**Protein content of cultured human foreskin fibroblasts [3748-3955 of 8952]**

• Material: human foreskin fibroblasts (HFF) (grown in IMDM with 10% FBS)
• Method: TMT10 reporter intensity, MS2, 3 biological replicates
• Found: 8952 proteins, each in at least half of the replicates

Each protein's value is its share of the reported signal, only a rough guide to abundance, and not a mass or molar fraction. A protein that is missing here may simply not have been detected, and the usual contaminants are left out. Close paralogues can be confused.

DOCK11 (Dedicator of cytokinesis protein 11): 59 ppm; POLR2E (DNA-directed RNA polymerases I, II, and III subunit RPABC1): 59 ppm; ATP5MK (ATP synthase F(0) complex subunit k, mitochondrial): 59 ppm; SCAF1 (Splicing factor, arginine/serine-rich 19): 59 ppm; CNTNAP1 (Contactin-associated protein 1): 59 ppm; HIRA (Protein HIRA): 59 ppm; AAR2 (Protein AAR2 homolog): 59 ppm; EXOG (Nuclease EXOG, mitochondrial): 59 ppm; ATP5F1D (ATP synthase F(1) complex subunit delta, mitochondrial): 59 ppm; MRPL48 (Large ribosomal subunit protein mL48): 59 ppm; FSD1 (Fibronectin type III and SPRY domain-containing protein 1): 59 ppm; STK3 (Serine/threonine-protein kinase 3): 59 ppm.
TMEM87B (Transmembrane protein 87B): 59 ppm; DHTKD1 (2-oxoadipate dehydrogenase complex component E1): 59 ppm; SPAG5 (Sperm-associated antigen 5): 59 ppm; TJAP1 (Tight junction-associated protein 1): 59 ppm; MECR (Enoyl-[acyl-carrier-protein] reductase, mitochondrial): 59 ppm; ERCC3 (General transcription and DNA repair factor IIH helicase/translocase subunit XPB): 59 ppm; PATZ1 (POZ-, AT hook-, and zinc finger-containing protein 1): 59 ppm; COPS8 (COP9 signalosome complex subunit 8): 59 ppm; YIPF3 (Protein YIPF3): 59 ppm; MAPKAPK3 (MAP kinase-activated protein kinase 3): 59 ppm; CAMSAP3 (Calmodulin-regulated spectrin-associated protein 3): 59 ppm; SLIT2 (Slit homolog 2 protein): 59 ppm.
DAG1 (Dystroglycan 1): 59 ppm; FAM118B (Protein FAM118B): 59 ppm; NMRAL1 (NmrA-like family domain-containing protein 1): 59 ppm; KATNAL1 (Katanin p60 ATPase-containing subunit A-like 1): 58 ppm; TLK2 (Serine/threonine-protein kinase tousled-like 2): 58 ppm; SMURF2 (E3 ubiquitin-protein ligase SMURF2): 58 ppm; PURA (Transcriptional activator protein Pur-alpha): 58 ppm; TENT4B (Terminal nucleotidyltransferase 4B): 58 ppm; PPP6R2 (Serine/threonine-protein phosphatase 6 regulatory subunit 2): 58 ppm; NIPSNAP1 (Protein NipSnap homolog 1): 58 ppm; DTNBP1 (Dysbindin): 58 ppm; RECK (Reversion-inducing cysteine-rich protein with Kazal motifs): 58 ppm.
PYCARD (Apoptosis-associated speck-like protein containing a CARD): 58 ppm; COX7A2L (Cytochrome c oxidase subunit 7A2-like, mitochondrial): 58 ppm; NUBP2 (Cytosolic Fe-S cluster assembly factor NUBP2): 58 ppm; PI4KB (Phosphatidylinositol 4-kinase beta): 58 ppm; WRNIP1 (ATPase WRNIP1): 58 ppm; PRKACB (cAMP-dependent protein kinase catalytic subunit beta): 58 ppm; ITGB3 (Integrin beta-3): 58 ppm; THNSL1 (Threonine synthase-like 1): 58 ppm; INPP5A (Inositol polyphosphate-5-phosphatase A): 58 ppm; LMF2 (Lipase maturation factor 2): 58 ppm; ASPSCR1 (Tether containing UBX domain for GLUT4): 58 ppm; NIPSNAP3A (Protein NipSnap homolog 3A): 58 ppm.
MGMT (Methylated-DNA--protein-cysteine methyltransferase): 58 ppm; SOS1 (Son of sevenless homolog 1): 58 ppm; ATAD2 (ATPase family AAA domain-containing protein 2): 58 ppm; RBM38/RBM24 (RNA-binding protein 38): 58 ppm; NMT2 (Glycylpeptide N-tetradecanoyltransferase 2): 58 ppm; THOC6 (THO complex subunit 6): 58 ppm; AKAP8 (A-kinase anchor protein 8): 58 ppm; CYCS (Cytochrome c): 58 ppm; PPP1R13L (RelA-associated inhibitor): 58 ppm; NFATC4 (Nuclear factor of activated T-cells, cytoplasmic 4): 58 ppm; POLR2C (DNA-directed RNA polymerase II subunit RPB3): 58 ppm; HYPK (Huntingtin-interacting protein K): 58 ppm.
TFB2M (Dimethyladenosine transferase 2, mitochondrial): 58 ppm; POM121C (Nuclear envelope pore membrane protein POM 121C): 58 ppm; MOCS2 (Molybdopterin synthase catalytic subunit): 58 ppm; BCAS3 (BCAS3 microtubule associated cell migration factor): 58 ppm; SDC2 (Syndecan-2): 58 ppm; SLC33A1 (Acetyl-coenzyme A transporter 1): 58 ppm; KNL1 (Outer kinetochore KNL1 complex subunit KNL1): 57 ppm; DCTN5 (Dynactin subunit 5): 57 ppm; RAD23A (UV excision repair protein RAD23 homolog A): 57 ppm; DAB2IP (Disabled homolog 2-interacting protein): 57 ppm; BAZ2A (Bromodomain adjacent to zinc finger domain protein 2A): 57 ppm; SNX29 (Sorting nexin-29): 57 ppm.
ACSF3 (Malonate--CoA ligase ACSF3, mitochondrial): 57 ppm; NDUFB9 (NADH dehydrogenase [ubiquinone] 1 beta subcomplex subunit 9): 57 ppm; ZWILCH (Protein zwilch homolog): 57 ppm; FAM193A (Protein FAM193A): 57 ppm; SMG8 (Nonsense-mediated mRNA decay factor SMG8): 57 ppm; MED27 (Mediator of RNA polymerase II transcription subunit 27): 57 ppm; GNB2 (Guanine nucleotide-binding protein G(I)/G(S)/G(T) subunit beta-2): 57 ppm; SNRPE (Small nuclear ribonucleoprotein E): 57 ppm; GNPDA2 (Glucosamine-6-phosphate deaminase 2): 57 ppm; AKAP8L (A-kinase anchor protein 8-like): 57 ppm; HSPB7 (Heat shock protein beta-7): 57 ppm; DAP (Death-associated protein 1): 57 ppm.
PRR36 (Proline-rich protein 36): 57 ppm; ZBTB21 (Zinc finger and BTB domain-containing protein 21): 57 ppm; GRK2 (Beta-adrenergic receptor kinase 1): 57 ppm; MTA3 (Metastasis-associated protein MTA3): 57 ppm; RAP2C (Ras-related protein Rap-2c): 57 ppm; DDX28 (Probable ATP-dependent RNA helicase DDX28): 57 ppm; PPHLN1 (Periphilin 1): 57 ppm; ACAD8 (Isobutyryl-CoA dehydrogenase, mitochondrial): 57 ppm; CD2BP2 (CD2 antigen cytoplasmic tail-binding protein 2): 57 ppm; CETN2 (Centrin-2): 57 ppm; RPRD1B (Regulation of nuclear pre-mRNA domain-containing protein 1B): 57 ppm; CCDC85C (Coiled-coil domain-containing protein 85C): 57 ppm.
LSM14A (Protein LSM14 homolog A): 57 ppm; CHD3 (Chromodomain-helicase-DNA-binding protein 3): 57 ppm; RTL8A/RTL8C/RTL8B (Retrotransposon Gag-like protein 8A): 57 ppm; RIMOC1 (RAB7A-interacting MON1-CCZ1 complex subunit 1): 57 ppm; MED23 (Mediator of RNA polymerase II transcription subunit 23): 57 ppm; MRPL50 (Large ribosomal subunit protein mL50): 57 ppm; GET4 (Golgi to ER traffic protein 4 homolog): 57 ppm; COG8 (Conserved oligomeric Golgi complex subunit 8): 57 ppm; RPS19BP1 (Active regulator of SIRT1): 57 ppm; BRD1 (Bromodomain-containing protein 1): 57 ppm; PHF14 (PHD finger protein 14): 57 ppm; EPB41L1 (Band 4.1-like protein 1): 57 ppm.
HAUS1 (HAUS augmin-like complex subunit 1): 57 ppm; GAN (Gigaxonin): 57 ppm; JAK1 (Tyrosine-protein kinase JAK1): 57 ppm; ABHD11 (sn-1-specific diacylglycerol lipase ABHD11): 57 ppm; RPS6KA4 (Ribosomal protein S6 kinase alpha-4): 56 ppm; GTF3C3 (General transcription factor 3C polypeptide 3): 56 ppm; COPS7B (COP9 signalosome complex subunit 7b): 56 ppm; PIR (Pirin): 56 ppm; BICC1 (Protein bicaudal C homolog 1): 56 ppm; UBR3 (E3 ubiquitin-protein ligase UBR3): 56 ppm; NUP58 (Nucleoporin p58/p45): 56 ppm; ABCD1 (ATP-binding cassette sub-family D member 1): 56 ppm.
RNF14 (E3 ubiquitin-protein ligase RNF14): 56 ppm; PXYLP1 (2-phosphoxylose phosphatase 1): 56 ppm; MEX3A (RNA-binding protein MEX3A): 56 ppm; EHBP1L1 (EH domain-binding protein 1-like protein 1): 56 ppm; BRAP (BRCA1-associated protein): 56 ppm; HGH1 (Protein HGH1 homolog): 56 ppm; NAGA (Alpha-N-acetylgalactosaminidase): 56 ppm; MAK16 (Protein MAK16 homolog): 56 ppm; TRIM3 (Tripartite motif-containing protein 3): 56 ppm; ATE1 (Arginyl-tRNA--protein transferase 1): 56 ppm; TOMM22 (Mitochondrial import receptor subunit TOM22 homolog): 56 ppm; AGTPBP1 (Cytosolic carboxypeptidase 1): 56 ppm.
C11orf68 (UPF0696 protein C11orf68): 56 ppm; PLEKHA2 (Pleckstrin homology domain-containing family A member 2): 56 ppm; FAM136A (Protein FAM136A): 56 ppm; HECTD3 (E3 ubiquitin-protein ligase HECTD3): 56 ppm; FGD4 (FYVE, RhoGEF and PH domain-containing protein 4): 56 ppm; ARK2N (Protein ARK2N): 56 ppm; PHACTR4 (Phosphatase and actin regulator 4): 56 ppm; EXOSC1 (Exosome complex component CSL4): 56 ppm; PRPF18 (Pre-mRNA-splicing factor 18): 56 ppm; PTGIS (Prostacyclin synthase): 56 ppm; CALB2 (Calretinin): 56 ppm; SNF8 (Vacuolar-sorting protein SNF8): 56 ppm.
URI1 (Unconventional prefoldin RPB5 interactor 1): 56 ppm; VRTN (Vertnin): 56 ppm; SALL4 (Sal-like protein 4): 56 ppm; SHOC2 (Leucine-rich repeat protein SHOC-2): 56 ppm; FCHO2 (F-BAR domain only protein 2): 56 ppm; UNC119B (Protein unc-119 homolog B): 56 ppm; SFRP1 (Secreted frizzled-related protein 1): 56 ppm; HARS2 (Histidine--tRNA ligase, mitochondrial): 56 ppm; ATP6V1G1 (V-type proton ATPase subunit G 1): 56 ppm; AIF1L (Allograft inflammatory factor 1-like): 56 ppm; PHF23 (PHD finger protein 23): 56 ppm; POLR2G (DNA-directed RNA polymerase II subunit RPB7): 56 ppm.
GAA (Lysosomal alpha-glucosidase): 56 ppm; ARAP3 (Arf-GAP with Rho-GAP domain, ANK repeat and PH domain-containing protein 3): 56 ppm; SLC44A1 (Choline transporter-like protein 1): 56 ppm; DPH6 (Diphthine--ammonia ligase): 56 ppm; MTRR (Methionine synthase reductase): 56 ppm; OXR1 (Oxidation resistance protein 1): 56 ppm; CDKAL1 (Threonylcarbamoyladenosine tRNA methylthiotransferase): 56 ppm; GDAP2 (Ganglioside-induced differentiation-associated protein 2): 55 ppm; ARAF (Serine/threonine-protein kinase A-Raf): 55 ppm; RAI1 (Retinoic acid-induced protein 1): 55 ppm; NOP53 (Ribosome biogenesis protein NOP53): 55 ppm; TNRC6B (Trinucleotide repeat-containing gene 6B protein): 55 ppm.
LEO1 (RNA polymerase-associated protein LEO1): 55 ppm; FOXRED1 (FAD-dependent oxidoreductase domain-containing protein 1): 55 ppm; IFT140 (Intraflagellar transport protein 140 homolog): 55 ppm; PTMS (Parathymosin): 55 ppm; SAP130 (Histone deacetylase complex subunit SAP130): 55 ppm; ALG5 (Dolichyl-phosphate beta-glucosyltransferase): 55 ppm; DHX33 (ATP-dependent RNA helicase DHX33): 55 ppm; OSGEP (tRNA N6-adenosine threonylcarbamoyltransferase): 55 ppm; MRPS15 (Small ribosomal subunit protein uS15m): 55 ppm; FABP3 (Fatty acid-binding protein, heart): 55 ppm; RPL37 (Large ribosomal subunit protein eL37): 55 ppm; TTC7A (Tetratricopeptide repeat protein 7A): 55 ppm.
PRTFDC1 (Phosphoribosyltransferase domain-containing protein 1): 55 ppm; IMP3 (U3 small nucleolar ribonucleoprotein protein IMP3): 55 ppm; WRN (Bifunctional 3'-5' exonuclease/ATP-dependent helicase WRN): 55 ppm; IFT74 (Intraflagellar transport protein 74 homolog): 55 ppm; LAMTOR1 (Ragulator complex protein LAMTOR1): 55 ppm; QSOX2 (Sulfhydryl oxidase 2): 55 ppm; LSM1 (U6 snRNA-associated Sm-like protein LSm1): 55 ppm; COMMD8 (COMM domain-containing protein 8): 55 ppm; CDC42EP3 (Cdc42 effector protein 3): 55 ppm; NUDT12 (NAD-capped RNA hydrolase NUDT12): 55 ppm; AATF (Protein AATF): 55 ppm; LRRC41 (Leucine-rich repeat-containing protein 41): 55 ppm.
BRAT1 (Integrator complex assembly factor BRAT1): 55 ppm; SDE2 (Splicing regulator SDE2): 55 ppm; HMGA2 (High mobility group protein HMGI-C): 55 ppm; PKP4 (Plakophilin-4): 55 ppm; BIN3 (Bridging integrator 3): 55 ppm; NFASC (Neurofascin): 55 ppm; EXOSC4 (Exosome complex component RRP41): 55 ppm; PPP1R8 (Nuclear inhibitor of protein phosphatase 1): 55 ppm; SLC39A14 (Metal cation symporter ZIP14): 55 ppm; CDKN1A (Cyclin-dependent kinase inhibitor 1): 55 ppm; PPP1R2/PPP1R2B (Protein phosphatase inhibitor 2): 54 ppm; TOR1A (Torsin-1A): 54 ppm.
BPGM (Bisphosphoglycerate mutase): 54 ppm; ITSN2 (Intersectin-2): 54 ppm; SLC35B2 (Adenosine 3'-phospho 5'-phosphosulfate transporter 1): 54 ppm; TRAPPC2L (Trafficking protein particle complex subunit 2-like protein): 54 ppm.